Title: Nuclear pore complex protein Nup93 (NUP93) in Gallus gallus

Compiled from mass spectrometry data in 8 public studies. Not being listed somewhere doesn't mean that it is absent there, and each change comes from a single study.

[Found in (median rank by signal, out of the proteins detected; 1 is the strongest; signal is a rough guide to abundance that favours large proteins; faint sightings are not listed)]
DT40 cells | #490 of 5100 (2 studies, 470 to 500)
chondrogenic micromass culture | #690 of 5900 (1 study)
bursa of Fabricius (Gallus gallus with Reticuloendotheliosis virus) | #880 of 5600 (1 study)
midbrain | #1300 of 5800 (1 study)
brain | #1500 of 6300 (1 study)
liver | #1700 of 5300 (1 study)

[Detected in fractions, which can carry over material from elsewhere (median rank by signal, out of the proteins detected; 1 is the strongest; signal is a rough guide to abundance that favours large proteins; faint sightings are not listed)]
DT40 cells, chromatin | #290 of 4200 (1 study)

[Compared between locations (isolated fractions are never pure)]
Gallus gallus embryo cells; migrasomes (collagen) vs cell body: 1.8-fold lower (n=3)
Gallus gallus embryo cells; migrasomes (trypsin) vs cell body: 1.7-fold lower (n=2)